**Mtmr10 Myotubularin related protein 10 in Rattus norvegicus [G3V810]**

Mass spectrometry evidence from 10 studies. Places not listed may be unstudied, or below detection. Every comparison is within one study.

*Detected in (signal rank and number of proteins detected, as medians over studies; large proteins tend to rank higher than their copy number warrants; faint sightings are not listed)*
* neurointermediate lobe of pituitary  rank 3500 of 7800 (1 study)
* prostate  rank 2500 of 3900 (1 study)
* hippocampus  rank 4300 of 8500 (2 studies, 3500 to 5200)
* trigeminal ganglion  rank 3300 of 4800 (1 study)
* spinal cord  rank 3900 of 6700 (2 studies, 3700 to 4200)
* cerebellar white matter  rank 3400 of 4900 (1 study)
* INS-1E cells  rank 5200 of 10000 (1 study)

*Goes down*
* palmitate 0.4 mM (24 h) vs untreated — rat INS-1E insulinoma cells — 1.5-fold (n=2)

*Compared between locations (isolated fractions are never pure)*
* nucleus vs total lysate — Rattus norvegicus INS-1E cells — 2.1-fold lower (n=3)